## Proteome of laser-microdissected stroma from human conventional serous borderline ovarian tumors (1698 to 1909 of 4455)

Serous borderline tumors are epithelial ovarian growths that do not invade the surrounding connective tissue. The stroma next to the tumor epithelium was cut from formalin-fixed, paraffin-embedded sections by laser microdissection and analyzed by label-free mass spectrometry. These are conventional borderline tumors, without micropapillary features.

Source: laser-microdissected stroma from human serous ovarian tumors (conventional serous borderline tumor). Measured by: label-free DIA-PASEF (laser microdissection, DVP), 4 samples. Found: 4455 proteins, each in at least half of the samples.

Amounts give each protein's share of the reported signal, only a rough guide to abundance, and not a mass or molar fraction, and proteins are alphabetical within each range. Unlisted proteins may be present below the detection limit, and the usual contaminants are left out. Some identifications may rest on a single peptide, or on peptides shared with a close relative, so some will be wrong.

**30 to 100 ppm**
gene name	protein
ACAT2	Acetyl-CoA acetyltransferase, cytosolic
ADD1	Alpha-adducin
ALDH16A1	Aldehyde dehydrogenase family 16 member A1
ALDH5A1	Succinate-semialdehyde dehydrogenase, mitochondrial
ALDH6A1	Methylmalonate-semialdehyde/malonate-semialdehyde dehydrogenase [acylating], mitochondrial
ALDOC	Fructose-bisphosphate aldolase C
ALPL	Alkaline phosphatase, tissue-nonspecific isozyme
ANGPTL2	Angiopoietin-related protein 2
ANK1	Ankyrin-1
ANK2	Ankyrin-2
ANKFY1	Rabankyrin-5
ANTXR1	Anthrax toxin receptor 1
ANXA3	Annexin A3
AP3S1	AP-3 complex subunit sigma-1
APOBEC3C	DNA dC->dU-editing enzyme APOBEC-3C
APOC2	Apolipoprotein C-II
ARF5	ADP-ribosylation factor 5
ARFGAP2	ADP-ribosylation factor GTPase-activating protein 2
ARG1	Arginase-1
ARL6IP4	ADP-ribosylation factor-like protein 6-interacting protein 4
ASRGL1	Isoaspartyl peptidase/L-asparaginase
ATL3	Atlastin-3
BDP1	Transcription factor TFIIIB component B'' homolog
BLM	RecQ-like DNA helicase BLM
C11orf54	Ester hydrolase C11orf54
C1QBP	Complement component 1 Q subcomponent-binding protein, mitochondrial
CACNA2D1	Voltage-dependent calcium channel subunit alpha-2/delta-1
CADPS	Calcium-dependent secretion activator 1
CAPRIN1	Caprin-1
CARHSP1	Calcium-regulated heat-stable protein 1
CARS1	Cysteine--tRNA ligase, cytoplasmic
CAVIN2	Caveolae-associated protein 2
CCS	Copper chaperone for superoxide dismutase
CDH11	Cadherin-11
CEP164	Centrosomal protein of 164 kDa
CHMP4B	Charged multivesicular body protein 4b
CHMP6	Charged multivesicular body protein 6
CISD2	CDGSH iron-sulfur domain-containing protein 2
CIT	Citron Rho-interacting kinase
CMPK1	UMP-CMP kinase
CNPY2	Protein canopy homolog 2
COMMD2	COMM domain-containing protein 2
COPE	Coatomer subunit epsilon
COPG2	Coatomer subunit gamma-2
COPS2	COP9 signalosome complex subunit 2
COPS6	COP9 signalosome complex subunit 6
CRIP2	Cysteine-rich protein 2
CRK	Adapter molecule crk
CRTAC1	Cartilage acidic protein 1
CSNK2B	Casein kinase II subunit beta
CYBA	Cytochrome b-245 light chain
CYBRD1	Plasma membrane ascorbate-dependent reductase CYBRD1
CYC1	Cytochrome c1, heme protein, mitochondrial
DBNL	Drebrin-like protein
DDB2	DNA damage-binding protein 2
DDX19A	ATP-dependent RNA helicase DDX19A
DDX27	Probable ATP-dependent RNA helicase DDX27
DERA	Deoxyribose-phosphate aldolase
DHRS1	Dehydrogenase/reductase SDR family member 1
DNAJA1	DnaJ homolog subfamily A member 1
DNAJC3	DnaJ homolog subfamily C member 3
DPY30	Protein dpy-30 homolog
DR1	Protein Dr1
DYNLRB1	Dynein light chain roadblock-type 1
EIF2B3	Translation initiation factor eIF2B subunit gamma
EIF2S2	Eukaryotic translation initiation factor 2 subunit 2
EIF4E	Eukaryotic translation initiation factor 4E
EIF4G2	Eukaryotic translation initiation factor 4 gamma 2
EML4	Echinoderm microtubule-associated protein-like 4
ENDOD1	Endonuclease domain-containing 1 protein
ERLIN1	Erlin-1
ERLIN2	Erlin-2
EXOC4	Exocyst complex component 4
FAF2	FAS-associated factor 2
FASN	Fatty acid synthase
FBN2	Fibrillin-2
FKBP11	Peptidyl-prolyl cis-trans isomerase FKBP11
FOXK1	Forkhead box protein K1
GALM	Galactose mutarotase
GATD1	Glutamine amidotransferase-like class 1 domain-containing protein 1
GFPT1	Glutamine--fructose-6-phosphate aminotransferase [isomerizing] 1
GLB1	Beta-galactosidase
GMFB	Glia maturation factor beta
GMFG	Glia maturation factor gamma
GMPPB	Mannose-1-phosphate guanylyltransferase catalytic subunit beta
GNAS	Guanine nucleotide-binding protein G(s) subunit alpha isoforms XLas
GNG5	Guanine nucleotide-binding protein G(I)/G(S)/G(O) subunit gamma-5
GOLGB1	Golgin subfamily B member 1
GOLM1	Golgi membrane protein 1
HAPLN3	Hyaluronan and proteoglycan link protein 3
HDGFL2	Hepatoma-derived growth factor-related protein 2
HLA-DPB1	HLA class II histocompatibility antigen, DP beta 1 chain
HMCN1	Hemicentin-1
HNMT	Histamine N-methyltransferase
IAH1	Isoamyl acetate-hydrolyzing esterase 1 homolog
IGHA2	Immunoglobulin heavy constant alpha 2
IGHV2-70D	Immunoglobulin heavy variable 2-70D
ILKAP	Integrin-linked kinase-associated serine/threonine phosphatase 2C
IPO7	Importin-7
IPO9	Importin-9
KANK2	KN motif and ankyrin repeat domain-containing protein 2
LBP	Lipopolysaccharide-binding protein
M6PR	Cation-dependent mannose-6-phosphate receptor
MANF	Mesencephalic astrocyte-derived neurotrophic factor
MAP1S	Microtubule-associated protein 1S
MAP4K4	Mitogen-activated protein kinase kinase kinase kinase 4
MCAM	Cell surface glycoprotein MUC18
MIDEAS	Mitotic deacetylase-associated SANT domain protein
MME	Neprilysin
MTCH1	Mitochondrial carrier homolog 1
MTR	Methionine synthase
MYO1B	Unconventional myosin-Ib
NACA	Nascent polypeptide-associated complex subunit alpha, muscle-specific form
NAGA	Alpha-N-acetylgalactosaminidase
NAPA	Alpha-soluble NSF attachment protein
NDUFB10	NADH dehydrogenase [ubiquinone] 1 beta subcomplex subunit 10
NDUFB2	NADH dehydrogenase [ubiquinone] 1 beta subcomplex subunit 2, mitochondrial
NDUFS5	NADH dehydrogenase [ubiquinone] iron-sulfur protein 5
NFYC	Nuclear transcription factor Y subunit gamma
NIT1	Deaminated glutathione amidase
NNMT	Nicotinamide N-methyltransferase
NRCAM	Neuronal cell adhesion molecule
NUDC	Nuclear migration protein nudC
NUP98	Nuclear pore complex protein Nup98-Nup96
OGA	Protein O-GlcNAcase
OPA1	Dynamin-like GTPase OPA1, mitochondrial
P4HA1	Prolyl 4-hydroxylase subunit alpha-1
PAIP1	Polyadenylate-binding protein-interacting protein 1
PAK2	Serine/threonine-protein kinase PAK 2
PALM	Paralemmin-1
PAXX	Protein PAXX
PCCB	Propionyl-CoA carboxylase beta chain, mitochondrial
PCYT1A	Choline-phosphate cytidylyltransferase A
PDCD10	Programmed cell death protein 10
PITPNA	Phosphatidylinositol transfer protein alpha isoform
PKP2	Plakophilin-2
PLP2	Proteolipid protein 2
PNN	Pinin
POLR1C	DNA-directed RNA polymerases I and III subunit RPAC1
POLR2B	DNA-directed RNA polymerase II subunit RPB2
POLR2E	DNA-directed RNA polymerases I, II, and III subunit RPABC1
PPFIBP1	Liprin-beta-1
PPP1CA	Serine/threonine-protein phosphatase PP1-alpha catalytic subunit
PPP1R18	Phostensin
PROS1	Vitamin K-dependent protein S
PRPF6	Pre-mRNA-processing factor 6
PRPSAP1	Phosphoribosyl pyrophosphate synthase-associated protein 1
PSMB10	Proteasome subunit beta type-10
PTBP3	Polypyrimidine tract-binding protein 3
PTPN23	Tyrosine-protein phosphatase non-receptor type 23
PTPRC	Receptor-type tyrosine-protein phosphatase C
QDPR	Dihydropteridine reductase
RAB13	Ras-related protein Rab-13
RAB2B	Ras-related protein Rab-2B
RAP2B	Ras-related protein Rap-2b
RBM17	Splicing factor 45
RBM22	Pre-mRNA-splicing factor RBM22
RBM3	RNA-binding protein 3
RBM8A	RNA-binding protein 8A
RDH14	Retinol dehydrogenase 14
RIC8A	Chaperone Ric-8A
RPA1	Replication protein A 70 kDa DNA-binding subunit
RPF2	Ribosome production factor 2 homolog
RPRD1B	Regulation of nuclear pre-mRNA domain-containing protein 1B
RRP12	RRP12-like protein
SACM1L	Phosphatidylinositol-3-phosphatase SAC1
SCO1	Protein SCO1 homolog, mitochondrial
SEC16A	Protein transport protein Sec16A
SEC61A1	Protein transport protein Sec61 subunit alpha isoform 1
SF3A3	Splicing factor 3A subunit 3
SLC35B2	Adenosine 3'-phospho 5'-phosphosulfate transporter 1
SMARCA5	SWI/SNF-related matrix-associated actin-dependent regulator of chromatin subfamily A member 5
SNRPE	Small nuclear ribonucleoprotein E
SNX17	Sorting nexin-17
SNX27	Sorting nexin-27
SOD3	Extracellular superoxide dismutase [Cu-Zn]
SORBS2	Sorbin and SH3 domain-containing protein 2
SPARC	SPARC
SRP68	Signal recognition particle subunit SRP68
SRP72	Signal recognition particle subunit SRP72
STING1	Stimulator of interferon genes protein
SUCLA2	Succinate--CoA ligase [ADP-forming] subunit beta, mitochondrial
SUGT1	Protein SGT1 homolog
TBCC	Tubulin-specific chaperone C
TIMP1	Metalloproteinase inhibitor 1
TJP1	Tight junction protein 1
TK2	Thymidine kinase 2, mitochondrial
TLN2	Talin-2
TMCO1	Calcium load-activated calcium channel
TMEM205	Transmembrane protein 205
TMEM245	Transmembrane protein 245
TMTC3	Protein O-mannosyl-transferase TMTC3
TNS1	Tensin-1
TNS3	Tensin-3
TOMM70	Mitochondrial import receptor subunit TOM70
TP53BP1	TP53-binding protein 1
TRNT1	CCA tRNA nucleotidyltransferase 1, mitochondrial
TSC2	Tuberin
TSG101	Tumor susceptibility gene 101 protein
TSPO	Translocator protein
TWF2	Twinfilin-2
UBLCP1	Ubiquitin-like domain-containing CTD phosphatase 1
UBR4	E3 ubiquitin-protein ligase UBR4
UCHL3	Ubiquitin carboxyl-terminal hydrolase isozyme L3
UFD1	Ubiquitin recognition factor in ER-associated degradation protein 1
UFM1	Ubiquitin-fold modifier 1
USP7	Ubiquitin carboxyl-terminal hydrolase 7
VAMP7	Vesicle-associated membrane protein 7
VWA5A	von Willebrand factor A domain-containing protein 5A
WASH3P/WASH2P	Putative WAS protein family homolog 3
WBP2	WW domain-binding protein 2
ZNF512	Zinc finger protein 512